## Bos taurus EZR – Ezrin [P31976]

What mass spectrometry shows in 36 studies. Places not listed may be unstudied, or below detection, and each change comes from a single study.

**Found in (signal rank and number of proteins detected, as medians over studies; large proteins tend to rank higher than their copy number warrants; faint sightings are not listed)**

  blastocyst; no. 12 of 2200 (2 studies, 11 to 12)
  MDBK cells (Bos taurus with Caprine alphaherpesvirus 1); no. 19 of 3100 (1 study)
  MDBK cells; no. 20 of 3100 (1 study)
  kidney; no. 53 of 5200 (1 study)
  peripheral blood lymphocytes; no. 39 of 1900 (1 study)
  4-6 cell embryo; no. 40 of 1600 (1 study)
  submandibular gland; no. 57 of 3100 (1 study)
  8-12 cell embryo; no. 41 of 1600 (1 study)
  embryo; no. 43 of 1700 (1 study)
  rumen epithelium; no. 60 of 3000 (1 study)
  endometrial epithelial cells; no. 45 of 1700 (1 study)
  anterior pituitary; no. 86 of 3800 (1 study)
  corpus luteum; no. 77 of 1700 (1 study)
  oocytes; no. 78 of 700 (2 studies, 50 to 110)
  granulosa cells; no. 220 of 4100 (1 study)
  myoblasts; no. 260 of 4800 (1 study)
  arcuate nucleus; no. 290 of 4300 (1 study)
  milk somatic cells; no. 190 of 1500 (1 study)
  milk (Bos mutus with Bos taurus); no. 110 of 410 (1 study)
  milk; no. 120 of 410 (2 studies, 85 to 150)
  testis; no. 420 of 4400 (1 study)
  cumulus cells; no. 360 of 2100 (1 study)
  rumen wall; no. 220 of 560 (1 study)
  sour cream (microbial community with Bos taurus); no. 190 of 400 (1 study)
  cottage cheese (microbial community with Bos taurus); no. 290 of 700 (1 study)
  cerebral cortex; no. 400 of 1200 (1 study)
  yogurt (microbial community with Bos taurus); no. 360 of 580 (1 study)
  sperm; no. 820 of 1700 (1 study)
  Brie cheese (microbial community with Bos taurus); no. 740 of 1400 (1 study)
  soft palate epithelial cells (Bos taurus with Foot-and-mouth disease virus); no. 980 of 2400 (1 study)

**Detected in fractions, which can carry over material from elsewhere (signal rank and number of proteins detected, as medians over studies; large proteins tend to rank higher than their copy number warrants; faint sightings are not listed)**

  uterine fluid, extracellular vesicles; no. 8 of 1600 (2 studies, 5 to 10)
  seminal plasma, extracellular vesicles; no. 10 of 1800 (1 study)
  lens cortex, insoluble fraction; no. 55 of 1200 (1 study)
  lens cortex, soluble fraction; no. 48 of 710 (1 study)
  milk, extracellular vesicles; no. 47 of 500 (2 studies, 28 to 66)
  endometrium, decellularized extracellular matrix; no. 110 of 1900 (1 study)
  oviduct, decellularized extracellular matrix; no. 140 of 2500 (1 study)
  ovarian medulla, decellularized extracellular matrix; no. 150 of 2200 (1 study)
  ovarian cortex, decellularized extracellular matrix; no. 160 of 1900 (1 study)
  BL20 cells, extracellular vesicles (Bos taurus with Theileria annulata); no. 100 of 810 (1 study)
  rod outer segments, membranes; no. 240 of 2900 (1 study)
  infant formula, extracellular vesicles; no. 110 of 480 (1 study)
  articular cartilage, culture medium; no. 120 of 470 (1 study)

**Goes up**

  mechanical injury vs uninjured, in culture medium of knee articular cartilage explants from 1-2-week-old calves: 1.6× (n=3)
  dexamethasone vs untreated, in culture medium of knee articular cartilage explants from 1-2-week-old calves: 2× (n=3)
  heat inactivation after EV depletion vs no heat inactivation, in small extracellular vesicles isolated by ultracentrifugation from foetal bovine serum: 1.6× (n=3)

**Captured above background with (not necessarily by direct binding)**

  anti-alpha4s pull-down vs OX8 control antibody pull-down, in immunoprecipitates from bovine testis: 9.4× (n=4)

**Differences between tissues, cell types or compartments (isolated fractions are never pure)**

  outer cortex region 2 vs inner cortex, in insoluble fraction of lens cortex fiber cells from bovine lenses: 2.8× lower (n=4)
  outer cortex region 2 vs inner cortex, in soluble fraction of lens cortex fiber cells from bovine lenses: 1.6× higher (n=4)